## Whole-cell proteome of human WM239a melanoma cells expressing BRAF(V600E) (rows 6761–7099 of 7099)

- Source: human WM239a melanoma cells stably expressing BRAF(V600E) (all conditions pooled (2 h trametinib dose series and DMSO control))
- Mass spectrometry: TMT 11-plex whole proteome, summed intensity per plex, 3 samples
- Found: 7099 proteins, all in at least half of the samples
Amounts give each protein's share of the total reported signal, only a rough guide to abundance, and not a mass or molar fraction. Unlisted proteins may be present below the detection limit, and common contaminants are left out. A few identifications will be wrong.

rank	gene	share (ppm)	found in
6761	RFX5	0.67	3/3
6762	HERPUD1	0.66	2/3
6763	PDE8A	0.66	2/3
6764	ATP9B	0.66	2/3
6765	HOXD13	0.66	2/3
6766	ZNF444	0.66	2/3
6767	OSMR	0.66	2/3
6768	SMARCD3	0.66	2/3
6769	SENP1	0.65	3/3
6770	CEP135	0.65	2/3
6771	GRK5	0.65	3/3
6772	BLTP2	0.65	3/3
6773	MAD2L2	0.65	2/3
6774	SPICE1	0.65	3/3
6775	IGFBP3	0.65	3/3
6776	CAB39L	0.65	3/3
6777	PHF21A	0.64	2/3
6778	MEIS1/MEIS3P1/MEIS3P2/…	0.64	3/3
6779	POMT1	0.64	2/3
6780	GRPEL2	0.64	2/3
6781	GPATCH2	0.64	2/3
6782	WRAP53	0.64	3/3
6783	PLPP1	0.64	2/3
6784	KDM5B	0.64	3/3
6785	SIPA1L1	0.64	2/3
6786	CUEDC2	0.64	2/3
6787	PEX2	0.63	2/3
6788	TENM3	0.63	2/3
6789	CDKN1C	0.63	3/3
6790	ARRDC1	0.63	2/3
6791	ZCCHC7	0.63	2/3
6792	JMJD4	0.63	3/3
6793	MFSD5	0.63	2/3
6794	ZNF579	0.63	2/3
6795	IGFBP7	0.63	2/3
6796	TUSC1	0.62	2/3
6797	SFRP1	0.62	2/3
6798	WEE1	0.62	2/3
6799	KBTBD11	0.62	3/3
6800	HFE	0.62	2/3
6801	DOT1L	0.62	2/3
6802	RARB	0.62	2/3
6803	HPS6	0.62	2/3
6804	BCAR3	0.62	2/3
6805	ALG14	0.62	2/3
6806	PXK	0.61	3/3
6807	C4orf54	0.61	2/3
6808	TRAPPC14	0.61	2/3
6809	COX11	0.61	2/3
6810	TMEM185B/TMEM185A	0.61	2/3
6811	GLI2	0.61	2/3
6812	RECK	0.61	2/3
6813	XRCC3	0.61	3/3
6814	TRMT13	0.6	3/3
6815	DGKH	0.6	2/3
6816	ZC3H12C	0.6	2/3
6817	BRSK2	0.6	2/3
6818	KEAP1	0.6	3/3
6819	NSUN3	0.6	2/3
6820	POLD4	0.6	2/3
6821	CLCN6	0.6	2/3
6822	MMP8	0.6	2/3
6823	INTS6L	0.6	2/3
6824	ZBTB41	0.59	3/3
6825	MIER3	0.59	2/3
6826	DSP	0.59	2/3
6827	SORL1	0.59	3/3
6828	TFE3	0.59	2/3
6829	E2F4	0.59	2/3
6830	MACIR	0.58	3/3
6831	ZNF92	0.58	2/3
6832	USP37	0.58	2/3
6833	CREB3L2	0.58	2/3
6834	SSBP4	0.57	2/3
6835	CLN3	0.57	2/3
6836	POLK	0.57	2/3
6837	MAML1	0.57	2/3
6838	ANKRD39	0.57	2/3
6839	PHETA2	0.57	2/3
6840	OSBPL5	0.57	3/3
6841	ARRB2	0.57	3/3
6842	TDRKH	0.56	2/3
6843	MRC2	0.56	2/3
6844	AP4B1	0.56	2/3
6845	MB21D2	0.56	2/3
6846	ASNSD1	0.56	3/3
6847	ENTR1	0.56	2/3
6848	KLHDC3	0.56	3/3
6849	CLMN	0.56	2/3
6850	PTBP2	0.56	2/3
6851	NOMO2/NOMO3	0.56	2/3
6852	ORMDL3	0.55	2/3
6853	RBL2	0.55	3/3
6854	PPP1R14C	0.55	3/3
6855	RECQL4	0.55	2/3
6856	PCMTD1	0.55	2/3
6857	BCAM	0.55	2/3
6858	GFER	0.55	2/3
6859	JAK2	0.55	2/3
6860	SHPRH	0.55	2/3
6861	MSANTD4	0.54	2/3
6862	HAUS5	0.54	2/3
6863	GZF1	0.54	3/3
6864	KAZN	0.54	2/3
6865	KAT2A	0.54	2/3
6866	AGPAT2	0.54	3/3
6867	GSE1	0.54	3/3
6868	PLCG2	0.53	2/3
6869	ETV3	0.53	2/3
6870	AKIRIN2	0.53	2/3
6871	HPS1	0.53	2/3
6872	NFE2L2	0.53	2/3
6873	NOL3	0.53	2/3
6874	JADE1	0.53	2/3
6875	RILPL1	0.53	2/3
6876	SNRNP48	0.53	2/3
6877	TYRO3	0.53	2/3
6878	ORMDL2	0.52	2/3
6879	STS	0.52	2/3
6880	ARFGEF3	0.52	2/3
6881	PHYKPL	0.52	2/3
6882	RBM4B	0.52	3/3
6883	PARD6G	0.52	2/3
6884	RNPC3	0.52	3/3
6885	CARD6	0.52	2/3
6886	TK2	0.52	2/3
6887	MBIP	0.52	2/3
6888	FRS2	0.52	2/3
6889	MBD4	0.52	2/3
6890	RPS6KC1	0.52	2/3
6891	HERC5	0.51	2/3
6892	PATZ1	0.51	2/3
6893	ABCC2	0.51	2/3
6894	ADISSP	0.51	2/3
6895	SFXN2	0.51	2/3
6896	MSANTD2	0.51	2/3
6897	NAAA	0.5	2/3
6898	CEP295	0.5	2/3
6899	USF1	0.5	2/3
6900	PCDH9	0.5	2/3
6901	PCDHB6	0.5	2/3
6902	MAPK9	0.5	2/3
6903	NUDT6	0.5	2/3
6904	EXTL3	0.5	2/3
6905	TYSND1	0.5	2/3
6906	FKRP	0.49	2/3
6907	SLC16A4	0.49	2/3
6908	MEGF9	0.49	2/3
6909	EYA3	0.49	2/3
6910	ATF2	0.49	2/3
6911	LRRC1	0.49	2/3
6912	SESN2	0.49	2/3
6913	RCBTB1	0.49	2/3
6914	TBC1D22B	0.48	2/3
6915	MEX3C	0.48	2/3
6916	MFSD14B	0.48	3/3
6917	DHX32	0.48	2/3
6918	PIP5K1C	0.48	2/3
6919	WDR24	0.48	3/3
6920	R3HDM4	0.48	2/3
6921	CCNG1	0.48	2/3
6922	ACVR2A	0.48	3/3
6923	B4GALT3	0.48	3/3
6924	CMTM4	0.48	2/3
6925	JADE2	0.48	2/3
6926	CHD6	0.47	3/3
6927	FBXW8	0.47	3/3
6928	CCNC	0.47	3/3
6929	PCDHB13	0.47	2/3
6930	PXMP2	0.47	3/3
6931	KIAA0753	0.47	3/3
6932	PCDHB2	0.46	2/3
6933	MIGA2	0.46	2/3
6934	BRI3	0.46	3/3
6935	DYNC1I1	0.45	3/3
6936	PTPN18	0.45	3/3
6937	BEND3	0.45	2/3
6938	TPGS1	0.45	2/3
6939	CACNA2D1	0.45	3/3
6940	LRRC28	0.45	3/3
6941	DYNC2LI1	0.45	2/3
6942	GPN2	0.44	3/3
6943	PLEKHA1	0.44	2/3
6944	E2F3	0.44	2/3
6945	TAF1/TAF1L	0.44	2/3
6946	LIPT1	0.44	2/3
6947	GPSM2	0.44	2/3
6948	FOXJ2	0.44	2/3
6949	KMT2B	0.44	3/3
6950	CLOCK	0.44	3/3
6951	GIMAP2	0.44	2/3
6952	NPRL2	0.44	2/3
6953	AMBRA1	0.43	2/3
6954	PGS1	0.43	2/3
6955	PIGQ	0.43	2/3
6956	LRP6	0.43	2/3
6957	BLOC1S2	0.43	2/3
6958	THUMPD2	0.42	2/3
6959	TUBA4A	0.42	2/3
6960	ARID4A	0.42	2/3
6961	AJUBA	0.42	2/3
6962	ZNF521	0.42	2/3
6963	LARP1B	0.41	3/3
6964	SPPL2B	0.41	2/3
6965	DNAAF2	0.41	2/3
6966	ST8SIA1	0.41	2/3
6967	UBE2F	0.41	2/3
6968	EEF1AKMT2	0.41	2/3
6969	WDFY2	0.41	2/3
6970	RSAD1	0.41	2/3
6971	PIAS4	0.41	2/3
6972	FAM20C	0.41	3/3
6973	TRDMT1	0.41	2/3
6974	DAPK1	0.41	2/3
6975	CARD8	0.41	2/3
6976	SEMA3A	0.41	2/3
6977	GNG11	0.4	2/3
6978	TNKS	0.4	2/3
6979	DNAJC30	0.4	2/3
6980	PPFIBP2	0.4	3/3
6981	ADCY9	0.39	2/3
6982	FBXL19	0.39	2/3
6983	TMEM106A	0.38	2/3
6984	SKAP2	0.38	2/3
6985	RARA	0.38	2/3
6986	MOSPD1	0.38	3/3
6987	HEXIM2	0.38	2/3
6988	MFSD8	0.38	2/3
6989	SMPD2	0.38	2/3
6990	BBS4	0.38	2/3
6991	MEGF8	0.37	3/3
6992	SPRYD3	0.37	2/3
6993	INO80D	0.37	2/3
6994	DTL	0.37	2/3
6995	RGPD5/RGPD8	0.37	2/3
6996	JPH1	0.37	2/3
6997	PATJ	0.36	2/3
6998	ABHD5	0.36	2/3
6999	AMY1C/AMY1B/AMY2B/…	0.36	2/3
7000	CENPN	0.36	2/3
7001	FGD1	0.36	2/3
7002	EDRF1	0.36	3/3
7003	TPCN2	0.36	2/3
7004	WDCP	0.35	2/3
7005	RNF141	0.35	2/3
7006	POC5	0.35	2/3
7007	ZKSCAN8	0.35	2/3
7008	TMEM94	0.35	2/3
7009	CCNE1	0.34	2/3
7010	GGNBP2	0.34	2/3
7011	DMTN	0.34	2/3
7012	NEO1	0.34	2/3
7013	ERCC8	0.34	3/3
7014	DENND4A	0.34	3/3
7015	ENDOG	0.34	2/3
7016	NAALAD2	0.34	2/3
7017	UBE3B	0.33	2/3
7018	DCAF15	0.33	2/3
7019	ERCC6	0.33	2/3
7020	TTC14	0.33	2/3
7021	PEX26	0.33	2/3
7022	STAP2	0.33	2/3
7023	SCAND1	0.32	2/3
7024	SECISBP2	0.32	2/3
7025	IFT43	0.32	3/3
7026	BTG3	0.32	2/3
7027	RNF135	0.32	2/3
7028	APC	0.32	2/3
7029	ULBP3	0.31	2/3
7030	MND1	0.31	2/3
7031	RASSF1	0.31	2/3
7032	THAP11	0.31	2/3
7033	SNX19	0.31	2/3
7034	NACC2	0.31	2/3
7035	SENP2	0.31	2/3
7036	CERCAM	0.31	2/3
7037	CMIP	0.31	2/3
7038	CCDC82	0.31	2/3
7039	COLGALT2	0.31	2/3
7040	PCDHB11	0.3	2/3
7041	AMOTL2	0.3	2/3
7042	SCYL3	0.3	2/3
7043	HPS3	0.3	2/3
7044	SYDE1	0.3	2/3
7045	SLC25A29	0.3	2/3
7046	AMOT	0.3	2/3
7047	FAM222B	0.29	2/3
7048	RIC8B	0.29	2/3
7049	FBXL12	0.29	2/3
7050	FANCA	0.29	2/3
7051	RPAP2	0.29	2/3
7052	CTU1	0.29	2/3
7053	VANGL2	0.27	2/3
7054	RAB3C	0.27	2/3
7055	CSNK1G2	0.27	2/3
7056	IRF4	0.27	2/3
7057	ZXDC	0.27	2/3
7058	TWSG1	0.27	2/3
7059	BTBD10	0.26	2/3
7060	MTARC2	0.26	2/3
7061	PRR5	0.26	2/3
7062	ZFHX4	0.26	2/3
7063	CCDC14	0.26	2/3
7064	SUV39H1	0.25	2/3
7065	DCAF12	0.25	2/3
7066	HMGCR	0.25	2/3
7067	DCLRE1B	0.25	2/3
7068	MSL3	0.25	2/3
7069	GASK1B	0.24	2/3
7070	PEX7	0.24	2/3
7071	RALGPS2	0.24	2/3
7072	SGO1	0.24	2/3
7073	OGDHL	0.24	2/3
7074	EXTL2	0.24	2/3
7075	MINDY2	0.24	2/3
7076	MMAA	0.23	2/3
7077	SAMHD1	0.23	2/3
7078	CDC7	0.23	2/3
7079	ARHGEF39	0.23	2/3
7080	TAF1B	0.23	2/3
7081	SESN1	0.23	2/3
7082	PLD2	0.22	2/3
7083	JADE3	0.22	2/3
7084	SRCIN1	0.22	2/3
7085	ZBTB20	0.21	2/3
7086	IQCB1	0.21	2/3
7087	RBM43	0.21	2/3
7088	PHC1	0.21	2/3
7089	AKTIP	0.21	2/3
7090	RAB30	0.21	2/3
7091	MXRA7	0.2	2/3
7092	PLCD1	0.19	2/3
7093	UBXN2A	0.19	2/3
7094	RAB3IL1	0.18	2/3
7095	LIMD2	0.17	2/3
7096	MAGI3	0.16	2/3
7097	CDK18	0.16	2/3
7098	RYK	0.15	2/3
7099	ZNF174	0.14	2/3